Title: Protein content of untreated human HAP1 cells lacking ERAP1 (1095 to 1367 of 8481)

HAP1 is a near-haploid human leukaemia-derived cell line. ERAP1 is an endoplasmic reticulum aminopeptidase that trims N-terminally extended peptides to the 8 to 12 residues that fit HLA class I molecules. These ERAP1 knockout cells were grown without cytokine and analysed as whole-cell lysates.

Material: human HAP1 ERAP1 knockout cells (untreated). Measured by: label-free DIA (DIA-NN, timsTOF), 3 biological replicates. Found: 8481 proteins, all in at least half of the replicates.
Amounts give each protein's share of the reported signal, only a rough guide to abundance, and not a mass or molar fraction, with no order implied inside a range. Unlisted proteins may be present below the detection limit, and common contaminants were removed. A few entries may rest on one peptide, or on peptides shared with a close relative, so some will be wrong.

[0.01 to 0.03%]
- AAAS (Aladin)
- AASS (Alpha-aminoadipic semialdehyde synthase, mitochondrial)
- ABCF2 (ATP-binding cassette sub-family F member 2)
- ABRACL (Costars family protein ABRACL)
- ACADM (Medium-chain specific acyl-CoA dehydrogenase, mitochondrial)
- ADD1 (Alpha-adducin)
- AFG2A (ATPase family gene 2 protein homolog A)
- AFG3L2 (Mitochondrial inner membrane m-AAA protease component AFG3L2)
- AK3 (GTP:AMP phosphotransferase AK3, mitochondrial)
- AKR7A2 (Aflatoxin B1 aldehyde reductase member 2)
- ALDH1B1 (Aldehyde dehydrogenase X, mitochondrial)
- ALDOC (Fructose-bisphosphate aldolase C)
- ANAPC7 (Anaphase-promoting complex subunit 7)
- ANKRD17 (Ankyrin repeat domain-containing protein 17)
- ANO6 (Anoctamin-6)
- AP1M1 (AP-1 complex subunit mu-1)
- AP3B1 (AP-3 complex subunit beta-1)
- ARGLU1 (Arginine and glutamate-rich protein 1)
- ARPC2 (Actin-related protein 2/3 complex subunit 2)
- ATP1B3 (Sodium/potassium-transporting ATPase subunit beta-3)
- ATP5PB (ATP synthase peripheral stalk subunit b, mitochondrial)
- ATP6V0C (V-type proton ATPase 16 kDa proteolipid subunit c)
- ATP6V1B2 (V-type proton ATPase subunit B, brain isoform)
- ATP6V1G1 (V-type proton ATPase subunit G 1)
- BAG2 (BAG family molecular chaperone regulator 2)
- BCCIP (BRCA2 and CDKN1A-interacting protein)
- BMS1 (Ribosome biogenesis protein BMS1 homolog)
- BRIX1 (Ribosome biogenesis protein BRX1 homolog)
- BTF3L4 (Transcription factor BTF3 homolog 4)
- BYSL (Bystin)
- C11orf54 (Ester hydrolase C11orf54)
- CAB39L (Calcium-binding protein 39-like)
- CAPN1 (Calpain-1 catalytic subunit)
- CAPNS1 (Calpain small subunit 1)
- CARM1 (Histone-arginine methyltransferase CARM1)
- CAT (Catalase)
- CBR4 (3-oxoacyl-[acyl-carrier-protein] reductase)
- CCAR1 (Cell division cycle and apoptosis regulator protein 1)
- CCDC124 (Coiled-coil domain-containing protein 124)
- CCDC86 (Coiled-coil domain-containing protein 86)
- CDH2 (Cadherin-2)
- CHAF1A (Chromatin assembly factor 1 subunit A)
- CHD8 (Chromodomain-helicase-DNA-binding protein 8)
- CHLSN (Protein cholesin)
- CIRBP (Cold-inducible RNA-binding protein)
- CLPX (ATP-dependent clpX-like chaperone, mitochondrial)
- CNOT1 (CCR4-NOT transcription complex subunit 1)
- COPS3 (COP9 signalosome complex subunit 3)
- COPS8 (COP9 signalosome complex subunit 8)
- COX5B (Cytochrome c oxidase subunit 5B, mitochondrial)
- CPSF7 (Cleavage and polyadenylation specificity factor subunit 7)
- CPT1A (Carnitine O-palmitoyltransferase 1, liver isoform)
- CSNK2B (Casein kinase II subunit beta)
- CTNNA1 (Catenin alpha-1)
- CTPS2 (CTP synthase 2)
- CTSB (Cathepsin B)
- CTSZ (Cathepsin Z)
- CTTN (Src substrate cortactin)
- CUL4B (Cullin-4B)
- CYFIP1 (Cytoplasmic FMR1-interacting protein 1)
- DBNL (Drebrin-like protein)
- DCAF7 (DDB1- and CUL4-associated factor 7)
- DCTN1 (Dynactin subunit 1)
- DCXR (L-xylulose reductase)
- DDX27 (Probable ATP-dependent RNA helicase DDX27)
- DDX47 (Probable ATP-dependent RNA helicase DDX47)
- DECR1 (2,4-dienoyl-CoA reductase [(3E)-enoyl-CoA-producing], mitochondrial)
- DNAJC10 (DnaJ homolog subfamily C member 10)
- DNASE2 (Deoxyribonuclease-2-alpha)
- DNM1L (Dynamin-1-like protein)
- DPP3 (Dipeptidyl peptidase 3)
- DRG2 (Developmentally-regulated GTP-binding protein 2)
- EBNA1BP2 (Probable rRNA-processing protein EBP2)
- ECPAS (Proteasome adapter and scaffold protein ECM29)
- EIF2AK2 (Interferon-induced, double-stranded RNA-activated protein kinase)
- EIF2B1 (Translation initiation factor eIF2B subunit alpha)
- ELAC2 (Zinc phosphodiesterase ELAC protein 2)
- ELOA (Elongin-A)
- ENOPH1 (Enolase-phosphatase E1)
- ENSA (Alpha-endosulfine)
- EPB41 (Protein 4.1)
- ESYT1 (Extended synaptotagmin-1)
- FAM120A (Constitutive coactivator of PPAR-gamma-like protein 1)
- FANCI (Fanconi anemia group I protein)
- FKBP10 (Peptidyl-prolyl cis-trans isomerase FKBP10)
- FKBP8 (Peptidyl-prolyl cis-trans isomerase FKBP8)
- FLNC (Filamin-C)
- FUBP3 (Far upstream element-binding protein 3)
- GGA1 (ADP-ribosylation factor-binding protein GGA1)
- GIGYF2 (GRB10-interacting GYF protein 2)
- GNAS (Guanine nucleotide-binding protein G(s) subunit alpha isoforms XLas)
- GNPDA1 (Glucosamine-6-phosphate deaminase 1)
- GPS1 (COP9 signalosome complex subunit 1)
- HAT1 (Histone acetyltransferase type B catalytic subunit)
- HCFC1 (Host cell factor 1)
- HDAC1 (Histone deacetylase 1)
- HDGF (Hepatoma-derived growth factor)
- HECTD1 (E3 ubiquitin-protein ligase HECTD1)
- HINT2 (Adenosine 5'-monophosphoramidase HINT2)
- HMGA1 (High mobility group protein HMG-I/HMG-Y)
- HMGA2 (High mobility group protein HMGI-C)
- HMOX2 (Heme oxygenase 2)
- HSD17B12 (Very-long-chain 3-oxoacyl-CoA reductase)
- HSPA14 (Heat shock 70 kDa protein 14)
- HTATSF1 (17S U2 SnRNP complex component HTATSF1)
- IDI1 (Isopentenyl-diphosphate Delta-isomerase 1)
- ISYNA1 (Inositol-3-phosphate synthase 1)
- ITGB1 (Integrin beta-1)
- ITPA (Inosine triphosphate pyrophosphatase)
- JMJD6 (Bifunctional arginine demethylase and lysyl-hydroxylase JMJD6)
- KLC1 (Kinesin light chain 1)
- KTN1 (Kinectin)
- LARS2 (Leucine--tRNA ligase, mitochondrial)
- LGALS1 (Galectin-1)
- LIG1 (DNA ligase 1)
- LIG3 (DNA ligase 3)
- LRRC47 (Leucine-rich repeat-containing protein 47)
- LSM6 (U6 snRNA-associated Sm-like protein LSm6)
- LYAR (Cell growth-regulating nucleolar protein)
- MAP2K1 (Dual specificity mitogen-activated protein kinase kinase 1)
- MCMBP (Mini-chromosome maintenance complex-binding protein)
- ME1 (NADP-dependent malic enzyme)
- MFAP1 (Microfibrillar-associated protein 1)
- MGST1 (Microsomal glutathione S-transferase 1)
- MMAB (Corrinoid adenosyltransferase MMAB)
- MOB1B/MOB1A (MOB kinase activator 1B)
- MOV10 (Helicase MOV-10)
- MPDU1 (Mannose-P-dolichol utilization defect 1 protein)
- MRPS22 (Small ribosomal subunit protein mS22)
- MRRF (Ribosome-recycling factor, mitochondrial)
- MSH2 (DNA mismatch repair protein Msh2)
- MTA1 (Metastasis-associated protein MTA1)
- MTHFD1L (Monofunctional C1-tetrahydrofolate synthase, mitochondrial)
- MTO1 (5-taurinomethyluridine-[tRNA] synthase subunit MTO1, mitochondrial)
- MYLK4 (Myosin light chain kinase family member 4)
- NAA25 (N-alpha-acetyltransferase 25, NatB auxiliary subunit)
- NANS (N-acetylneuraminate-9-phosphate synthase)
- NCAPG (Condensin complex subunit 3)
- NDUFA8 (NADH dehydrogenase [ubiquinone] 1 alpha subcomplex subunit 8)
- NDUFAF2 (NADH dehydrogenase [ubiquinone] 1 alpha subcomplex assembly factor 2)
- NDUFS1 (NADH-ubiquinone oxidoreductase 75 kDa subunit, mitochondrial)
- NDUFS2 (NADH dehydrogenase [ubiquinone] iron-sulfur protein 2, mitochondrial)
- NDUFS3 (NADH dehydrogenase [ubiquinone] iron-sulfur protein 3, mitochondrial)
- NDUFV1 (NADH dehydrogenase [ubiquinone] flavoprotein 1, mitochondrial)
- NHERF1 (Na(+)/H(+) exchange regulatory cofactor NHE-RF1)
- NHLRC2 (NHL repeat-containing protein 2)
- NLN (Neurolysin, mitochondrial)
- NMT1 (Glycylpeptide N-tetradecanoyltransferase 1)
- NOB1 (RNA-binding protein NOB1)
- NOC2L (Nucleolar complex protein 2 homolog)
- NOC4L (Nucleolar complex protein 4 homolog)
- NOP58 (Nucleolar protein 58)
- NRDC (Nardilysin)
- NSF (Vesicle-fusing ATPase)
- NSFL1C (NSFL1 cofactor p47)
- NUBP2 (Cytosolic Fe-S cluster assembly factor NUBP2)
- NUDCD1 (NudC domain-containing protein 1)
- NUP205 (Nuclear pore complex protein Nup205)
- NUP214 (Nuclear pore complex protein Nup214)
- NUP35 (Nucleoporin NUP35)
- NUP98 (Nuclear pore complex protein Nup98-Nup96)
- OCIAD1 (OCIA domain-containing protein 1)
- OPA1 (Dynamin-like GTPase OPA1, mitochondrial)
- OXCT1 (Succinyl-CoA:3-ketoacid coenzyme A transferase 1, mitochondrial)
- PAFAH1B1 (Platelet-activating factor acetylhydrolase IB subunit beta)
- PDAP1 (28 kDa heat- and acid-stable phosphoprotein)
- PDCD11 (Protein RRP5 homolog)
- PDCD6IP (Programmed cell death 6-interacting protein)
- PDLIM1 (PDZ and LIM domain protein 1)
- PDLIM5 (PDZ and LIM domain protein 5)
- PDS5A (Sister chromatid cohesion protein PDS5 homolog A)
- PDXDC1 (Pyridoxal-dependent decarboxylase domain-containing protein 1)
- PFDN1 (Prefoldin subunit 1)
- PFDN4 (Prefoldin subunit 4)
- PFDN6 (Prefoldin subunit 6)
- PFKL (ATP-dependent 6-phosphofructokinase, liver type)
- PFN2 (Profilin-2)
- PGM2 (Phosphopentomutase)
- PGRMC2 (Membrane-associated progesterone receptor component 2)
- PHYHIP (Phytanoyl-CoA hydroxylase-interacting protein)
- PIN1 (Peptidyl-prolyl cis-trans isomerase NIMA-interacting 1)
- PITPNB (Phosphatidylinositol transfer protein beta isoform)
- PLAA (Phospholipase A-2-activating protein)
- PMPCA (Mitochondrial-processing peptidase subunit alpha)
- POLR2H (DNA-directed RNA polymerases I, II, and III subunit RPABC3)
- POP1 (Ribonucleases P/MRP protein subunit POP1)
- PPP5C (Serine/threonine-protein phosphatase 5)
- PPP6C (Serine/threonine-protein phosphatase 6 catalytic subunit)
- PREP (Prolyl endopeptidase)
- PRKAR2A (cAMP-dependent protein kinase type II-alpha regulatory subunit)
- PRMT3 (Protein arginine N-methyltransferase 3)
- PRPF3 (U4/U6 small nuclear ribonucleoprotein Prp3)
- PSMG2 (Proteasome assembly chaperone 2)
- PTPN9 (Tyrosine-protein phosphatase non-receptor type 9)
- QKI (KH domain-containing RNA-binding protein QKI)
- QTRT1 (Queuine tRNA-ribosyltransferase catalytic subunit 1)
- RAB10 (Ras-related protein Rab-10)
- RAB21 (Ras-related protein Rab-21)
- RAB5B (Ras-related protein Rab-5B)
- RACGAP1 (Rac GTPase-activating protein 1)
- RAD23A (UV excision repair protein RAD23 homolog A)
- RBX1 (E3 ubiquitin-protein ligase RBX1)
- RCN2 (Reticulocalbin-2)
- RDH11 (Retinol dehydrogenase 11)
- RHOT2 (Mitochondrial Rho GTPase 2)
- RNMT (mRNA cap guanine-N(7) methyltransferase)
- RNPEP (Aminopeptidase B)
- RPA3 (Replication protein A 14 kDa subunit)
- RRP1B (Ribosomal RNA processing protein 1 homolog B)
- RRP9 (U3 small nucleolar RNA-interacting protein 2)
- RRS1 (Ribosome biogenesis regulatory protein homolog)
- RSRC2 (Arginine/serine-rich coiled-coil protein 2)
- SAFB (Scaffold attachment factor B1)
- SAFB2 (Scaffold attachment factor B2)
- SBDS (Ribosome maturation protein SBDS)
- SCAMP1 (Secretory carrier-associated membrane protein 1)
- SCCPDH (Saccharopine dehydrogenase-like oxidoreductase)
- SCO1 (Protein SCO1 homolog, mitochondrial)
- SCRIB (Protein scribble homolog)
- SCRN1 (Secernin-1)
- SDF2L1 (Stromal cell-derived factor 2-like protein 1)
- SEC61B (Protein transport protein Sec61 subunit beta)
- SEPTIN2 (Septin-2)
- SFXN1 (Sideroflexin-1)
- SLC2A1 (Solute carrier family 2, facilitated glucose transporter member 1)
- SNRPGP15/SNRPG (Putative small nuclear ribonucleoprotein G-like protein 15)
- SPAG5 (Sperm-associated antigen 5)
- SRP14 (Signal recognition particle 14 kDa protein)
- SRP72 (Signal recognition particle subunit SRP72)
- STK26 (Serine/threonine-protein kinase 26)
- SUCLG2 (Succinate--CoA ligase [GDP-forming] subunit beta, mitochondrial)
- SUPT4H1 (Transcription elongation factor SPT4)
- SURF4 (Surfeit locus protein 4)
- TACC3 (Transforming acidic coiled-coil-containing protein 3)
- TAF15 (TATA-binding protein-associated factor 2N)
- TELO2 (Telomere length regulation protein TEL2 homolog)
- TMA7 (Translation machinery-associated protein 7)
- TMED10 (Transmembrane emp24 domain-containing protein 10)
- TMSB10 (Thymosin beta-10)
- TPD52L2 (Tumor protein D54)
- TPM1 (Tropomyosin alpha-1 chain)
- TRAPPC3 (Trafficking protein particle complex subunit 3)
- TSN (Translin)
- TSPAN3 (Tetraspanin-3)
- TUBB2A (Tubulin beta-2A chain)
- TXNRD1 (Thioredoxin reductase 1, cytoplasmic)
- UBA6 (Ubiquitin-like modifier-activating enzyme 6)
- UBE2K (Ubiquitin-conjugating enzyme E2 K)
- UBE2R2 (Ubiquitin-conjugating enzyme E2 R2)
- UBL4A (Ubiquitin-like protein 4A)
- UBQLN1 (Ubiquilin-1)
- UBXN4 (UBX domain-containing protein 4)
- UCHL5 (Ubiquitin carboxyl-terminal hydrolase isozyme L5)
- UFD1 (Ubiquitin recognition factor in ER-associated degradation protein 1)
- UGP2 (UTP--glucose-1-phosphate uridylyltransferase)
- UNC119B (Protein unc-119 homolog B)
- UQCRC1 (Cytochrome b-c1 complex subunit 1, mitochondrial)
- UQCRC2 (Cytochrome b-c1 complex subunit 2, mitochondrial)
- USP9X (Ubiquitin carboxyl-terminal hydrolase 9X)
- UTP20 (Small subunit processome component 20 homolog)
- VBP1 (Prefoldin subunit 3)
- WDHD1 (WD repeat and HMG-box DNA-binding protein 1)
- WDR3 (WD repeat-containing protein 3)
- WDR43 (WD repeat-containing protein 43)
- WDR5 (WD repeat-containing protein 5)
- XRCC1 (DNA repair protein XRCC1)
- YARS2 (Tyrosine--tRNA ligase, mitochondrial)
- YTHDF2 (YTH domain-containing family protein 2)
- YTHDF3 (YTH domain-containing family protein 3)
- ZFAND5 (AN1-type zinc finger protein 5)
- ZNF207 (BUB3-interacting and GLEBS motif-containing protein ZNF207)
- ZPR1 (Zinc finger protein ZPR1)
- ZRANB2 (Zinc finger Ran-binding domain-containing protein 2)